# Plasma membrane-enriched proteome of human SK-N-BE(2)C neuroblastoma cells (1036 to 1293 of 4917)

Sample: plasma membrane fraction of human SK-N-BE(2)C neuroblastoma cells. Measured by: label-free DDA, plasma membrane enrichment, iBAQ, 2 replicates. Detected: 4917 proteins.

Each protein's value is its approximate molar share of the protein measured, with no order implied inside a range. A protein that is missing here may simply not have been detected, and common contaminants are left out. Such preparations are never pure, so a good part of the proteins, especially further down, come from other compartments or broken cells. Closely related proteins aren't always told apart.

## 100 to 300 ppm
symbol,known location
ABCC4,basolateral cell membrane and apical cell membrane
ABHD17B,cell membrane and recycling endosome membrane
ACAT1,mitochondrion
ACSL4,mitochondrion and peroxisome
AFG3L2,mitochondrion
AGPAT1,endoplasmic reticulum
ALCAM,cell membrane and cell projection
ALG1,endoplasmic reticulum
ALG2,endoplasmic reticulum
ALG5,endoplasmic reticulum
APH1A,endoplasmic reticulum and Golgi
APLP2,cell membrane and nucleus
ARF4,Golgi and membrane
ARF6,cytoplasm and cytosol
ASS1,cytoplasm and cytosol
BASP1,cell membrane and cell projection
BRI3BP,mitochondrion
C19orf25,
CD59,cell membrane and secreted
CDKN2A/CDKN2B,cytoplasm and nucleus
CEPT1,endoplasmic reticulum and nucleus
CLCC1,endoplasmic reticulum
CLCN7,lysosome
COPE,cytoplasm and Golgi
COPZ1,cytoplasm and Golgi
CSNK2A1/CSNK2A3,nucleus
DBI,endoplasmic reticulum and Golgi
DECR1,mitochondrion
DENND4A,nucleus
DPP7,lysosome and cytoplasmic vesicle
DPYSL3,cytoplasm and cell projection
DSTN,
DYNC1H1,cytoplasm and cytoskeleton
DYNLL1,cytoplasm and cytoskeleton
ECSIT,cytoplasm and nucleus
EIF2S1,cytoplasm and stress granule
EIF2S3/EIF2S3B,cytoplasm and cytosol
EIF4H,cytoplasm and perinuclear region
EMILIN1,secreted and extracellular space
ERGIC3,endoplasmic reticulum and Golgi
ERLIN1,endoplasmic reticulum
FADS1,endoplasmic reticulum and mitochondrion
FNDC3A,Golgi
G6PC3,endoplasmic reticulum
GALNT14,Golgi
GARS1,cytoplasm and cell projection
GDI1,cytoplasm and Golgi
GLG1,Golgi and cytoplasm
GNAZ,membrane
GOT2,mitochondrion and cell membrane
GPAA1,endoplasmic reticulum
GRID1,postsynaptic cell membrane
H1-0,nucleus and chromosome
HS2ST1,Golgi
HSPA1B/HSPA1A,cytoplasm and cytoskeleton
IGF1R,cell membrane
IGF2BP1,nucleus and cytoplasm
KPNA2,cytoplasm and nucleus
LAMB1,secreted and extracellular space
LAMP2,lysosome and endosome membrane
LDAH,lipid droplet and endoplasmic reticulum
LMNB1,nucleus
LRPAP1,rough endoplasmic reticulum lumen and endoplasmic reticulum
MACROH2A1,nucleus and chromosome
MAN1A2,Golgi
MARCHF5,mitochondrion and endoplasmic reticulum
MARCKSL1,cytoplasm and cytoskeleton
MDH1,cytoplasm and cytosol
MESD,endoplasmic reticulum
MGAT2,Golgi
MRPL44,mitochondrion
MT-ND4,mitochondrion
NAGA,lysosome
NDUFC2/NDUFC2-KCTD14,mitochondrion
NOP56,nucleus and nucleolus
NUP62,nucleus and nuclear pore complex
OSTM1,lysosome
PABPC1,cytoplasm and stress granule
PCYOX1,lysosome
PDCD5,
PFKM,cytoplasm
PITPNB,Golgi and endoplasmic reticulum
PLOD1,rough endoplasmic reticulum membrane
PLOD3,rough endoplasmic reticulum and endoplasmic reticulum
POMK,endoplasmic reticulum
PPP1CB,cytoplasm and nucleus
PSMA6,cytoplasm and nucleus
PSMB1,cytoplasm and nucleus
PSME3,nucleus and cytoplasm
RAB13,cell membrane and cytoplasmic vesicle membrane
RAB3A,cytoplasm and cytosol
RAB3C,cell membrane
RELL1,cell membrane
RPL29,cytoplasm
RUVBL2,nucleus and nucleoplasm
SDHD,mitochondrion
SELENOT,endoplasmic reticulum
SH3BGRL3,cytoplasm and cytosol
SHMT2,mitochondrion and cytoplasm
SLC11A2,early endosome membrane and apical cell membrane
SLC35B2,Golgi
SLC35F6,mitochondrion and lysosome
SLC7A14,lysosome
SNAPIN,membrane and cytoplasm
SNRPC,nucleus
SOAT1,endoplasmic reticulum
SRM,
SRSF7,nucleus and cytoplasm
STIP1,cytoplasm and nucleus
TIMM17A,mitochondrion
TIMM22,mitochondrion
TIMMDC1,mitochondrion
TMCO1,endoplasmic reticulum and Golgi
TMEM11,mitochondrion
TMEM41A,membrane
TSPAN3,membrane
UBE2M,
UBQLN1,cytoplasm and nucleus
UFL1,endoplasmic reticulum and cytoplasm
UFSP2,endoplasmic reticulum and cytoplasm
ZW10,cytoplasm and endoplasmic reticulum

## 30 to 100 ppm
symbol,known location
AARS1,cytoplasm and nucleus
ABCB7,mitochondrion
ACO2,mitochondrion
ADGRL2,postsynaptic cell membrane
ADPGK,secreted
AGPS,peroxisome
AKR1B1,cytoplasm
ALDH3A2,microsome membrane and endoplasmic reticulum
ALG8,endoplasmic reticulum
AP1M1,Golgi and cytoplasmic vesicle
APEX1,nucleus and nucleolus
ARPC5L,cytoplasm and cytoskeleton
ATL1,endoplasmic reticulum and Golgi
ATP2C1,Golgi
B2M,secreted and cell surface
BGN,secreted and extracellular space
C6orf120,secreted
CAD,cytoplasm and nucleus
CAMK2D,cell membrane and sarcolemma
CCDC134,endoplasmic reticulum and secreted
CCNY,cell membrane and nucleus
CDC37,cytoplasm
CDK5RAP3,endoplasmic reticulum and cytoplasm
CHID1,secreted and lysosome
CHLSN,secreted
CHMP5,cytoplasm and cytosol
CISD1,mitochondrion
CLCN5,Golgi and endosome membrane
CLINT1,cytoplasm and perinuclear region
CNBP,nucleus and cytoplasm
CNPY3,endoplasmic reticulum
CYFIP1,cytoplasm and perinuclear region
DARS1,cytoplasm and cytosol
DDC,
DDT/DDTL,cytoplasm
DDX1,nucleus and cytoplasm
DNAJA1,membrane and cytoplasm
DYNLT1,Golgi and cytoplasm
EIF3B,cytoplasm and stress granule
EIF3M,cytoplasm
FAIM2,cell membrane and membrane raft
FAM20B,Golgi
FH,mitochondrion and cytoplasm
FKBP4,cytoplasm and cytosol
FLNA,cytoplasm and cell cortex
FTL,cytoplasmic vesicle and autophagosome
GDAP1L1,
GET3,cytoplasm and endoplasmic reticulum
GIPC1,cytoplasm and membrane
GOSR1,Golgi
GOT1,cytoplasm
GSTM3,cytoplasm
H1-10,nucleus and chromosome
H2AC18/H2AC20,nucleus and chromosome
HEXA,lysosome
HSD17B4,peroxisome
HSPA4,cytoplasm
HSPH1,cytoplasm
IGF2BP3,nucleus and cytoplasm
IMPDH2,cytoplasm and nucleus
IQGAP1,cell membrane and nucleus
KCNH2,cell membrane
KIF21A,cytoplasm and cytoskeleton
KPNA4,cytoplasm and nucleus
LSAMP,cell membrane
LSM5,nucleus
LSS,endoplasmic reticulum
LYPLA2,cytoplasm
MAP2K2,cytoplasm and membrane
MAPRE1,cytoplasm and cytoskeleton
MAT2A,
MCU,mitochondrion
MRPL13,mitochondrion
MRPL17,mitochondrion
MRPL41,mitochondrion
MYDGF,secreted and endoplasmic reticulum
MYL6B,
NCSTN,membrane and cytoplasmic vesicle membrane
NDUFS6,mitochondrion
NECTIN2,cell membrane
NOP58,nucleus and nucleolus
ODR4,membrane
P4HA1,endoplasmic reticulum
PACC1,cell membrane
PALM,cell membrane and cell projection
PFDN2,nucleus and cytoplasm
PGAP4,Golgi
PLXNA1,cell membrane
PNKD,cell membrane and mitochondrion
POFUT1,endoplasmic reticulum
PPM1L,membrane
PPP3CA,cytoplasm and cell membrane
PPT2,lysosome
PRKACA,cytoplasm and cell membrane
PSMA1,cytoplasm and nucleus
PSMB3,cytoplasm and nucleus
PSMC6,cytoplasm and nucleus
PTGES2,Golgi and cytoplasm
PTP4A1,cell membrane and early endosome
PTPN11,cytoplasm and nucleus
RAB23,cell membrane and cytoplasm
RAB33A,cell membrane
RAB5B,cell membrane and early endosome membrane
RABL3,
RPL39P5/RPL39,
RPS21,cytoplasm and cytosol
RTRAF,nucleus and cytoplasm
SELENOF,endoplasmic reticulum
SEPTIN11,cytoplasm and cytoskeleton
SKP1,
SLC18A3,cytoplasmic vesicle and secretory vesicle
SLC30A6,Golgi
SLC4A7,basolateral cell membrane and apical cell membrane
SNRPD2,cytoplasm and cytosol
TARS1,cytoplasm
TIMM17B,mitochondrion
TMEM100,cell membrane and membrane
TMEM222,membrane and cell projection
TMEM30A,membrane and cell membrane
TMEM50B,endoplasmic reticulum and Golgi
TMEM70,mitochondrion
TMPO,nucleus and chromosome
TOR1AIP1,nucleus
TSPAN14,cell membrane
TSPAN18,membrane
TSPAN9,membrane
TXNDC15,cell projection and cilium membrane
UBE2D3/UBE2D2,cell membrane and endosome membrane
UBE2V2,
UGGT1,endoplasmic reticulum
UNC5B,cell membrane and membrane raft
UQCC2,mitochondrion
VAT1,cytoplasm and mitochondrion
VBP1,cytoplasm and nucleus
VTI1A,cytoplasmic vesicle and Golgi
XPO1,cytoplasm and nucleus
XXYLT1,endoplasmic reticulum